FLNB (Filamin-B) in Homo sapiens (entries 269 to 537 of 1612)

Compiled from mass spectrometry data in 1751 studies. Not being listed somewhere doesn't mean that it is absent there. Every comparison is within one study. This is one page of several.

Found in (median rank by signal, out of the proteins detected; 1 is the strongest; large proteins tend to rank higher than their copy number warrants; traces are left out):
- RKO cells — rank 87 of 5200 (9 studies, middle half 31 to 100)
- epidermis — rank 52 of 1900 (5 studies, 25 to 430)
- HFF-1 cells (Homo sapiens with Human betaherpesvirus 5) — rank 87 of 5100 (1 study)
- AGS cells — rank 89 of 5300 (3 studies, 78 to 100)
- HCC827 cells — rank 83 of 4500 (2 studies, 51 to 120)
- brain endothelial cells — rank 120 of 8500 (1 study)
- A549-ACE2 cells — rank 95 of 5700 (3 studies, 8 to 170)
- maternal-fetal contact region — rank 44 of 1200 (1 study)
- 786-O cells — rank 51 of 1600 (3 studies, 27 to 110)
- coronary artery endothelial cells — rank 71 of 3100 (3 studies, 3 to 77)
- T47D cells — rank 84 of 4300 (8 studies, middle half 39 to 170)
- embryonic stem cells — rank 110 of 7100 (6 studies, 36 to 380)
- HaCaT cells — rank 60 of 2200 (10 studies, middle half 25 to 180)
- DLD-1 cells — rank 80 of 3800 (9 studies, middle half 64 to 130)
- CuFi-5 cells — rank 80 of 3700 (1 study)
- coronary artery smooth muscle cells — rank 80 of 3600 (2 studies, 61 to 98)
- LX-2 cells — rank 110 of 7300 (2 studies, 51 to 180)
- ChiPS4 cells — rank 83 of 3900 (1 study)
- iPSC-derived astrocytes — rank 110 of 6800 (4 studies, 70 to 270)
- MEL202 R625G-DEG cells — rank 120 of 7900 (1 study)
- OVCAR-8 cells — rank 100 of 6000 (3 studies, 9 to 170)
- kidney endothelial cells — rank 120 of 8500 (1 study)
- SF188 cells — rank 72 of 2800 (1 study)
- liver endothelial cells — rank 130 of 8400 (1 study)
- UPMM2 cells — rank 75 of 3000 (1 study)
- MKN45 cells — rank 68 of 2400 (1 study)
- HFFF-TERT fibroblasts (Homo sapiens with Vaccinia virus) — rank 120 of 6900 (2 studies, 31 to 200)
- HFFF-TERT fibroblasts (Homo sapiens with human cytomegalovirus) — rank 110 of 5800 (1 study)
- colorectal cancer organoids — rank 98 of 4600 (4 studies, 17 to 110)
- Ewing sarcoma xenograft tumors (Homo sapiens with Mus musculus) — rank 110 of 5600 (1 study)
- umbilical vein endothelial cells — rank 93 of 4100 (6 studies, 8 to 170)
- HPNE cells — rank 74 of 2600 (2 studies, 28 to 120)
- low-grade serous ovarian cancer cells — rank 85 of 3400 (1 study)
- HFFF-TERT fibroblasts — rank 120 of 6900 (2 studies, 33 to 210)
- small intestine epithelium — rank 44 of 890 (1 study)
- air-liquid interface bronchial epithelial cultures (Homo sapiens with Rhinovirus C) — rank 65 of 1900 (1 study)
- H1792 cells — rank 80 of 2900 (1 study)
- Caki-2 cells — rank 68 of 2100 (2 studies, 67 to 70)
- choroid plexus organoids — rank 120 of 6300 (1 study)
- Hs 578T cells — rank 110 of 5600 (2 studies, 43 to 180)
- anterior lens capsule — rank 110 of 5500 (1 study)
- UPMM3 cells — rank 87 of 3200 (1 study)
- seminal vesicle — rank 66 of 1800 (1 study)
- ascending colon — rank 74 of 2300 (1 study)
- sural nerve — rank 48 of 920 (1 study)
- Huh1 cells — rank 120 of 5900 (2 studies, 11 to 230)
- HCT116 cells — rank 110 of 4900 (33 studies, middle half 76 to 200)
- nasal mucosa — rank 78 of 2400 (2 studies, 28 to 130)
- stem cell-derived cardiomyocyte aggregates — rank 100 of 4000 (1 study)
- podocytes — rank 84 of 2700 (2 studies, 80 to 87)
- EOL-1 cells — rank 120 of 5900 (1 study)
- brown adipocytes — rank 90 of 3100 (1 study)
- fibroblasts — rank 120 of 5700 (6 studies, 21 to 390)
- colon goblet cells — rank 140 of 6800 (1 study)
- oocytes — rank 74 of 1900 (1 study)
- VCaP cells — rank 130 of 6300 (2 studies, 31 to 240)
- MDA-MB-435 cells — rank 77 of 2000 (1 study)
- proximal colon — rank 68 of 1600 (1 study)
- metastatic tumor — rank 79 of 2100 (1 study)
- ovarian tumor — rank 150 of 7300 (3 studies, 120 to 540)
- NCI-H1975 cells — rank 130 of 5500 (2 studies, 34 to 220)
- bone marrow stromal cells — rank 93 of 2800 (2 studies, 38 to 150)
- HCC38 cells — rank 55 of 960 (1 study)
- skin fibroblasts — rank 110 of 3800 (9 studies, middle half 42 to 150)
- pancreatic tumor stroma — rank 78 of 1900 (1 study)
- H1688 cells — rank 83 of 2200 (1 study)
- head and neck squamous cell carcinoma tumor — rank 170 of 9200 (1 study)
- breast tumor — rank 100 of 3200 (9 studies, middle half 37 to 180)
- BEAS-2B cells — rank 90 of 2500 (3 studies, 39 to 460)
- Huh7 cells — rank 150 of 6900 (13 studies, middle half 46 to 350)
- iPSC-derived neuronal cells — rank 160 of 7600 (1 study)
- Burkitt lymphoma tumor — rank 130 of 4900 (1 study)
- VL-17A cells — rank 140 of 6100 (1 study)
- lung tumor — rank 120 of 4700 (5 studies, 17 to 740)
- A431/CCKBR cells — rank 110 of 3500 (1 study)
- SW48 cells — rank 110 of 3400 (1 study)
- pancreatic β-like cell spheroids — rank 89 of 2400 (1 study)
- epithelial cells — rank 98 of 2900 (1 study)
- prostate — rank 92 of 2500 (4 studies, 48 to 200)
- pancreatic stellate cells — rank 96 of 2600 (2 studies, 10 to 180)
- skin-derived mast cells — rank 120 of 4100 (1 study)
- distal colon — rank 74 of 1600 (1 study)
- exocrine pancreas parenchyma — rank 93 of 2500 (1 study)
- KM12SM cells — rank 150 of 6700 (1 study)
- myoblasts (Homo sapiens with Zika virus) — rank 110 of 3300 (1 study)
- intestinal organoids — rank 67 of 1200 (2 studies, 7 to 130)
- SK-MEL-147 cells — rank 170 of 8000 (1 study)
- oral squamous cell carcinoma — rank 130 of 4600 (1 study)
- SK-HEP-1 cells — rank 120 of 3600 (1 study)
- terminal ileum — rank 79 of 1500 (1 study)
- tubulointerstitium — rank 73 of 1300 (1 study)
- SW480 cells — rank 160 of 6500 (9 studies, middle half 63 to 190)
- Caki-1 cells — rank 110 of 2800 (2 studies, 95 to 120)
- 1411H cells — rank 94 of 2100 (1 study)
- colorectal tumor — rank 130 of 4000 (5 studies, 57 to 340)
- HT-29 cells — rank 180 of 7100 (6 studies, 10 to 560)
- thyroid — rank 92 of 1900 (3 studies, 78 to 460)
- A549-ACE2 cells (Homo sapiens with Severe acute respiratory syndrome-related coronavirus) — rank 160 of 5700 (1 study)
- MKL-1 cells (Homo sapiens with Merkel cell polyomavirus) — rank 130 of 3900 (1 study)
- EBC-1 cells — rank 150 of 5000 (2 studies, 34 to 270)
- lung — rank 120 of 2900 (10 studies, middle half 90 to 240)
- dermal fibroblasts — rank 160 of 5300 (10 studies, middle half 130 to 240)
- Hs68 cells — rank 74 of 1200 (1 study)
- hCMEC/D3 cells — rank 160 of 5500 (2 studies, 53 to 270)
- OE33 cells — rank 150 of 4600 (2 studies, 82 to 220)
- colon — rank 150 of 4300 (9 studies, middle half 35 to 300)
- hepatocytes — rank 140 of 3500 (7 studies, 47 to 690)
- MFM223 and MDA-MB-231 cells — rank 190 of 6900 (1 study)
- proximal tubular epithelial cells — rank 180 of 6400 (1 study)
- dental pulp — rank 67 of 870 (1 study)
- RT-112 cells — rank 120 of 2600 (2 studies, 4 to 230)
- LN-18 cells — rank 110 of 2300 (1 study)
- MM6 cells — rank 180 of 5900 (1 study)
- MCF7 cells — rank 150 of 4100 (38 studies, middle half 50 to 300)
- sweat — rank 70 of 920 (2 studies, 68 to 73)
- placental villi (Homo sapiens with Zika virus) — rank 130 of 3200 (1 study)
- hESC-derived organoids — rank 200 of 7200 (1 study)
- JHOC-5 cells — rank 200 of 6900 (2 studies, 69 to 320)
- BT-474 cells — rank 180 of 5800 (4 studies, 13 to 480)
- trophectoderm-like cells — rank 220 of 8600 (1 study)
- LPS141 cells — rank 220 of 8200 (1 study)
- glomerulus — rank 97 of 1600 (6 studies, 34 to 590)
- colon organoids — rank 140 of 3300 (3 studies, 4 to 170)
- intrahepatic cholangiocarcinoma cell lines — rank 120 of 2700 (1 study)
- nasal epithelium ALI culture (Homo sapiens with Severe acute respiratory syndrome coronavirus 2) — rank 160 of 4300 (1 study)
- placental villi — rank 140 of 3200 (1 study)
- WaGa cells (Homo sapiens with Merkel cell polyomavirus) — rank 160 of 4200 (1 study)
- RS4;11 cells — rank 190 of 5800 (1 study)
- AC16 cells — rank 200 of 6500 (2 studies, 92 to 310)
- oral squamous cell carcinoma tissue — rank 100 of 1700 (1 study)
- endometrial stromal cells — rank 90 of 1300 (1 study)
- urinary bladder — rank 170 of 4600 (1 study)
- brainstem organoids — rank 140 of 3000 (1 study)
- EGI-1 cells — rank 190 of 5800 (1 study)
- PANC-1 cells — rank 160 of 3800 (10 studies, middle half 55 to 280)
- Calu-3 cells — rank 220 of 7400 (2 studies, 33 to 410)
- NCI-H2030 cells — rank 210 of 6500 (2 studies, 190 to 230)
- adipose tissue mast cells — rank 140 of 3000 (1 study)
- trigeminal ganglion — rank 120 of 2300 (1 study)
- Calu-3 cells (Homo sapiens with Severe acute respiratory syndrome coronavirus 2) — rank 230 of 7400 (4 studies, 12 to 460)
- myoblasts — rank 140 of 2700 (2 studies, 110 to 160)
- ERα-CALUX cells — rank 180 of 4700 (1 study)
- NB1 cells — rank 240 of 8300 (2 studies, 140 to 350)
- iPSC-derived neural cells — rank 240 of 8300 (1 study)
- 3D bone model — rank 160 of 3300 (1 study)
- skin — rank 110 of 1800 (16 studies, middle half 61 to 230)
- Kasumi-1 cells — rank 190 of 5000 (2 studies, 63 to 320)
- liver metastasis — rank 230 of 7000 (1 study)
- Expi293F cells — rank 160 of 3400 (1 study)
- induced pluripotent stem cells — rank 230 of 7000 (20 studies, middle half 86 to 400)
- LN-229 cells — rank 120 of 2000 (2 studies)
- MSTO-211H spheroids — rank 53 of 360 (1 study)
- 293T cells — rank 200 of 5400 (2 studies, 81 to 330)
- nasal epithelium ALI culture — rank 180 of 4300 (1 study)
- Mono-Mac-6 cells — rank 220 of 6000 (1 study)
- epidermis of skin equivalent — rank 170 of 3700 (1 study)
- skeletal muscle myotubes — rank 170 of 3400 (2 studies, 17 to 320)
- U937 cells — rank 220 of 5800 (5 studies, 91 to 750)
- T24 cells — rank 190 of 4400 (4 studies, 23 to 2500)
- CaOV3 cells — rank 210 of 5000 (1 study)
- lymph node perfusate — rank 110 of 1500 (1 study)
- skin organoid epidermis — rank 250 of 7100 (1 study)
- H4 cells — rank 210 of 5100 (1 study)
- HepG2 cells — rank 230 of 6000 (20 studies, middle half 48 to 330)
- ReN-derived astrocytes — rank 140 of 2300 (1 study)
- SD-1 cells — rank 230 of 5700 (1 study)
- QH cells — rank 180 of 3500 (1 study)
- A673 cells — rank 230 of 5900 (2 studies, 140 to 320)
- pancreas — rank 150 of 2600 (7 studies, 83 to 390)
- THP-1 macrophages (Homo sapiens with Vaccinia virus) — rank 260 of 7200 (1 study)
- BT-20 cells — rank 240 of 6000 (2 studies, 24 to 450)
- transplanted colon organoids — rank 210 of 4700 (1 study)
- PeTa cells — rank 180 of 3700 (1 study)
- BT40 cells — rank 210 of 4600 (1 study)
- pancreatic cancer cells — rank 240 of 6300 (3 studies, 19 to 650)
- NT2 cells — rank 240 of 6100 (2 studies, 190 to 290)
- 3D intestinal model (Homo sapiens with Entamoeba histolytica) — rank 110 of 1200 (1 study)
- U1 cells (Homo sapiens with Human immunodeficiency virus 1) — rank 250 of 6400 (1 study)
- menstrual blood-derived mesenchymal stem cells — rank 110 of 1300 (1 study)
- uterine fluid — rank 150 of 2400 (1 study)
- meninges — rank 160 of 2800 (2 studies, 92 to 240)
- SK-BR-3 cells — rank 230 of 5600 (3 studies, 28 to 280)
- HCC1937 cells — rank 200 of 4100 (1 study)
- LNCaP-abl cells — rank 140 of 1900 (1 study)
- SW1463 cells — rank 300 of 8600 (1 study)
- breast — rank 150 of 2300 (6 studies, 25 to 470)
- HSC-6 cells — rank 180 of 3200 (1 study)
- 3D intestinal model — rank 110 of 1100 (1 study)
- OCI-AML3 cells — rank 230 of 5100 (2 studies, 160 to 310)
- BLM cells — rank 290 of 7700 (1 study)
- thoracic aorta — rank 280 of 6800 (1 study)
- SNU-387 cells — rank 270 of 6300 (2 studies, 250 to 290)
- alveoli — rank 130 of 1400 (1 study)
- H1975 cells — rank 180 of 3000 (1 study)
- RC-K8 cells — rank 300 of 7800 (1 study)
- SW620 cells — rank 240 of 5000 (6 studies, 110 to 1100)
- NCI-H929 cells — rank 310 of 8500 (1 study)
- anus — rank 170 of 2600 (1 study)
- HT-1080 cells — rank 240 of 5000 (5 studies, 20 to 530)
- RCC4 cells — rank 270 of 6300 (1 study)
- adrenal medulla — rank 170 of 2400 (1 study)
- HEK293T cells (Homo sapiens with Human immunodeficiency virus 2) — rank 99 of 820 (1 study)
- SeAx cells — rank 200 of 3500 (1 study)
- JJN-3 cells — rank 320 of 8400 (1 study)
- prostate cancer cells — rank 240 of 4500 (4 studies, 75 to 450)
- A375 cells — rank 270 of 5600 (16 studies, middle half 69 to 640)
- H441 cells — rank 310 of 7600 (3 studies, 240 to 700)
- alveolar type 2 epithelial cells — rank 180 of 2600 (1 study)
- PANC-1 and stellate cell co-culture — rank 170 of 2200 (1 study)
- DAOY cells — rank 280 of 5900 (2 studies, 180 to 380)
- HMEC-1 cells — rank 210 of 3300 (1 study)
- myotubes — rank 180 of 2500 (3 studies, 170 to 240)
- KM12C cells — rank 300 of 6800 (1 study)
- pancreatic stroma — rank 160 of 2000 (1 study)
- visceral adipose tissue — rank 180 of 2300 (3 studies, 160 to 410)
- HGEK-16 gingival keratinocytes (Homo sapiens with Aggregatibacter actinomycetemcomitans) — rank 210 of 3300 (1 study)
- SIG-M5 cells — rank 280 of 5800 (1 study)
- liver — rank 250 of 4700 (21 studies, middle half 130 to 340)
- HGEK-16 gingival keratinocytes (Homo sapiens with Aggregatibacter aphrophilus) — rank 220 of 3300 (1 study)
- TT cells — rank 340 of 8100 (1 study)
- lung airway cells — rank 140 of 1500 (1 study)
- dermis — rank 180 of 2300 (3 studies, 60 to 380)
- inner foreskin — rank 92 of 580 (1 study)
- HGEK-16 gingival keratinocytes (Homo sapiens with Aggregatibacter aphrophilus with Aggregatibacter actinomycetemcomitans) — rank 220 of 3300 (1 study)
- RMG-1 cells — rank 190 of 2500 (1 study)
- outer foreskin — rank 94 of 600 (1 study)
- patient-derived tumoroids — rank 310 of 6600 (1 study)
- Mast97 cells — rank 360 of 8700 (1 study)
- naive T cells — rank 290 of 5400 (1 study)
- H1299 cells — rank 330 of 7300 (3 studies, 330 to 470)
- gastric tumor stroma — rank 150 of 1500 (1 study)
- MAST109 cells — rank 370 of 8700 (1 study)
- intermediate monocytes — rank 260 of 4100 (1 study)
- lymph node — rank 180 of 2000 (1 study)
- MelJuSo cells — rank 280 of 5000 (2 studies, 28 to 540)
- LNCaP cells — rank 280 of 5000 (8 studies, middle half 110 to 450)
- SK-MEL-28 cells — rank 420 of 11000 (1 study)
- U-87 MG cells — rank 290 of 5200 (4 studies, 30 to 390)
- skin epidermis — rank 63 of 240 (1 study)
- PL-21 cells — rank 310 of 5700 (1 study)
- acute myeloid leukemia cells — rank 270 of 4300 (1 study)
- iPSC-derived macrophages — rank 280 of 4500 (4 studies, 220 to 1300)
- glioblastoma cells — rank 300 of 5000 (6 studies, 74 to 1800)
- jejunal enteroids — rank 350 of 6700 (1 study)
- LS174T cells — rank 290 of 4700 (2 studies, 49 to 540)
- thymus — rank 240 of 3100 (1 study)
- bile duct — rank 230 of 2800 (2 studies, 120 to 340)
- endometrial organoids — rank 140 of 1100 (1 study)
- IGROV1 cells — rank 310 of 5200 (1 study)
- KCNR cells — rank 410 of 8700 (1 study)
- iPSC-derived cardioids — rank 300 of 4600 (1 study)
- NUGC cells — rank 210 of 2200 (1 study)
- HSMM-C3 cells — rank 280 of 4100 (1 study)
- 22Rv1 cells — rank 310 of 5000 (8 studies, middle half 56 to 520)
- SEM cells — rank 400 of 8100 (1 study)
- endometrium — rank 280 of 4000 (1 study)
- MDA-MB-415 cells — rank 280 of 4000 (1 study)
- SKM-1 cells — rank 350 of 6000 (1 study)
- mitral valve — rank 250 of 3000 (1 study)
- HGEK-16 gingival keratinocytes — rank 250 of 3100 (1 study)
- skeletal muscle — rank 230 of 2600 (12 studies, middle half 130 to 670)
- THP-1 cells (Homo sapiens with Mycobacterium marinum) — rank 250 of 3100 (1 study)
- intracellular in epithelial cells (Pseudomonas aeruginosa with Homo sapiens) — rank 300 of 4200 (1 study)
- lymphoma cell lines — rank 440 of 9100 (1 study)
- gingival epithelial cells — rank 160 of 1100 (1 study)
- hepatocyte spheroids — rank 260 of 3200 (3 studies, 95 to 290)
- adrenal gland — rank 370 of 6300 (3 studies, 230 to 370)
- iPSC-derived cardiac cells — rank 390 of 6800 (1 study)
- 143B cells — rank 320 of 4500 (1 study)